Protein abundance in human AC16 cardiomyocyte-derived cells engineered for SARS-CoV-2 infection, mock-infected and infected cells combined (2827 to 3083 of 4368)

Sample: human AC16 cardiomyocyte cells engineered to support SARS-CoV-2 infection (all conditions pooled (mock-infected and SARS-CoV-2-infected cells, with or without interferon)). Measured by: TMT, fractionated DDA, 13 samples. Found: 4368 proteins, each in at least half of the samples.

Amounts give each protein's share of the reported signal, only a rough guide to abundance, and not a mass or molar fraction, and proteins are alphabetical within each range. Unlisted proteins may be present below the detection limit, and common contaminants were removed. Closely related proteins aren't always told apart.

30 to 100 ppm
AAMDC
ABCD3
ABHD10
ABHD12
ACAP2
ADGRE5
ADISSP
AGA
AGO2/AGO1/AGO3
AIDA
ANKMY2
ANKRD13A
ANKRD17
APP
ARFIP2
ATP13A1
ATP5F1D
ATP5MJ
BCAM
BCL10
BLOC1S1
BMP2K
C5orf24
CAMK2G
CAMK4
CASC3
CBFB
CBX8
CC2D1A
CDKN2AIP
CLASP2
COPG2
CPT2
CRIPT
CRYBG1
CTPS2
CUX1
CWC15
CWC22
CYB5A
DCAF13
DCXR
DDX41
DNAJC1
DNAJC19
DNM1
DNMBP
EEFSEC
EIF2B2
EPS8L2
ERVK3-1
FAM83D
FMN2
FNDC3B
GALNS
GLIPR1
GNPDA1
GOSR1
GTF2A2
GTSE1
HAUS6
HAUS8
HEBP2
HIRIP3
HJURP
HM13
HMGN3
HPCAL1/HPCA
IDE
IKBKB
IMP4
IPO4
ISG20L2
ITGA1
KDSR
KPNA6
KRAS
KRI1
KRR1
LAMTOR3
LANCL1
LOXL2
M from Severe acute respiratory syndrome coronavirus 2
MACROD1
MAD2L1
MAPK3
MAPRE3
MARK3/MARK1
MBOAT7
MED4
MFF
MICA
MKRN2
MMTAG2
MNAT1
MOSPD2
MRPL20
MRPL21
MRPL27
MRPL4
MRPL41
MRPL44
MRPL47
MRPL57
MRPS11
MTCH2
MTCL1
MTMR6
NAA35
NAE1
NCBP2
NCSTN
NDC1
NDUFS2
NECTIN2
NFXL1
NHLRC2
NIF3L1
NIPSNAP3A
NRF1
NSRP1
NUDT3
NUP107
OVCA2
PACSIN3
PBRM1
PDPR
PHLDB1
PIK3C3
PIP5K1A
PLEKHO2
PLPBP
POLQ
PREPL
PRPF38B
PSPH
PTPN14
PTPN23
RAB12
RABGAP1
RABGEF1
RAC2
RAP2B
RBM33
RBPJ
REPS1
RFK
RILPL1
RPRD2
RPS28
RRP36
RTCA
RUNX1
SCPEP1
SDF2L1
SEC23B
SERF2
SHOC2
SLFN11
SMAP
SNUPN
SNX15
SP1
SPECC1
SPRYD7
STEEP1
STK17B
STK25
SURF4
SUZ12
TAOK1
TARS2
TATDN1
TIMM50
TIMP3
TMED8
TOE1
TOX4
TPP1
TRIO
TRPV2
TRUB1
TSC2
TTN
TXNDC9
UAP1L1
UBASH3B
UBE2G1
UBE2H
UBE4B
USP16
UTP3
VAC14
VAMP7
VPS25
VPS45
WASHC3
YJU2
YME1L1
ZCCHC17
ZFPL1
ZFYVE16
ZNF330
ZNF346
ZNG1B/ZNG1A
ZW10

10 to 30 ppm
ACAD9
AGL
BIRC5
BRD3
CDC42EP4
CHD1
CIZ1
CNOT4
COBLL1
CTBP2
DCK
DHX29
EDEM3
EP400
FAM91A1
GALE
GNAI1
GNE
GPX7
GSTZ1
IVD
LNPK
MGMT
MICAL2
MMGT1
MRC2
MTPAP
NES
NOL9
NT5C
NUP42
PELP1
PKN2
PKN3
PTRH2
RBX1
RIDA
SHPK
SKIC3
SLC4A7
SNX18
SPCS3
STX8
TFB2M
TM9SF2
TRIM32
USP13
VIPAS39
WAC
WDR33
XAB2